# HCG37498, isoform CRA_b (hCG_37498), Homo sapiens

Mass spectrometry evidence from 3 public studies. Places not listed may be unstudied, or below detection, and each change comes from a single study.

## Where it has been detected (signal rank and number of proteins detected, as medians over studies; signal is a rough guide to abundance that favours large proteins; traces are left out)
SEM cells — no. 160 of 8100 (1 study)

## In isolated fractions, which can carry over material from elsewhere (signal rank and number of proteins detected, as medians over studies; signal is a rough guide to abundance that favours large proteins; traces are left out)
Man-13 embryonic stem cells, culture medium — no. 610 of 2300 (1 study)

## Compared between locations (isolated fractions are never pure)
blood vessels vs alveoli [laser-microdissected formalin-fixed paraffin-embedded lung sections from people with idiopathic pulmonary fibrosis]: 7.5x higher (n=3)